## Arabidopsis thaliana LIR1, Light-regulated protein 1, chloroplastic

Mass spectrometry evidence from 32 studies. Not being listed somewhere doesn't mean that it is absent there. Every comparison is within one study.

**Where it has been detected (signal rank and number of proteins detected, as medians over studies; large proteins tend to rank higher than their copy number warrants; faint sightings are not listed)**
- leaf	no. 440 of 2900 (8 studies, middle half 270 to 730)
- leaf epidermis (Arabidopsis thaliana with Fusarium graminearum)	no. 1700 of 3600 (1 study)
- seedling	no. 2100 of 4700 (9 studies, middle half 1600 to 2600)
- rosette	no. 2200 of 4600 (2 studies, 1900 to 2500)
- leaf epidermis	no. 2000 of 3700 (1 study)
- whole plant	no. 2800 of 7300 (2 studies, 560 to 5100)
- shoot	no. 2400 of 5200 (4 studies, 1300 to 3900)

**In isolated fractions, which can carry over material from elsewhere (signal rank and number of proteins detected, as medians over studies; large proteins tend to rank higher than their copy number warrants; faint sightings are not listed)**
- leaf, thylakoid membranes	no. 180 of 1500 (2 studies, 81 to 270)
- shoot, thylakoids	no. 260 of 2600 (1 study)
- leaf, chloroplasts	no. 310 of 1400 (1 study)

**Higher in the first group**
- clpc1 mutant vs wild type — seedlings of Arabidopsis thaliana Col-0 — 2.1-fold (n=3)
- 24 h white light vs 0 h (etiolated) — whole seedlings of Arabidopsis thaliana Col-0 grown 3 days in the dark — 1.9-fold (n=3)
- 72 h white light vs 0 h (etiolated) — whole seedlings of Arabidopsis thaliana Col-0 grown 3 days in the dark — 8.1-fold (n=3)
- 96 h white light vs 0 h (etiolated) — whole seedlings of Arabidopsis thaliana Col-0 grown 3 days in the dark — 6.4-fold (n=3)
- carbon starvation vs control with carbon — Arabidopsis thaliana Col-0 plants — 24-fold (n=4)
- carbon starvation vs control with carbon, in atg7 knockout — Arabidopsis thaliana plants — 2.1-fold (n=4)
- carbon starvation vs control with carbon, in atg8 nine-gene mutant — Arabidopsis thaliana plants — 7.9-fold (n=4)

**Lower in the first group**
- cold (5 °C, 7 days) at low light vs 20 °C at standard light, both with dexamethasone — leaves of hydroponically grown Arabidopsis thaliana Col-0 wild-type plants — 4.8-fold
- pNHP1 line vs wild type — leaves of 28-day-old Arabidopsis thaliana plants — 1.6-fold (n=3)
- pNHP2 line vs wild type — leaves of 28-day-old Arabidopsis thaliana plants — 1.5-fold (n=3)
- 8 h high light vs normal light — leaves of 5-week-old Arabidopsis thaliana Col-0 plants — 6.4-fold (n=4)
- 24 h high light vs control light, wild type — leaves of five-week-old Arabidopsis thaliana plants — 1.7-fold (n=3)
- 150 mM NaCl for 2 days vs untreated, in Col-0 — seedlings of Arabidopsis thaliana Col-0 — 2.7-fold (n=3)
- lon1-1 mutant vs wild type Col-0 — 8-day-old dark-grown seedlings of Arabidopsis thaliana — 3.4-fold (n=3)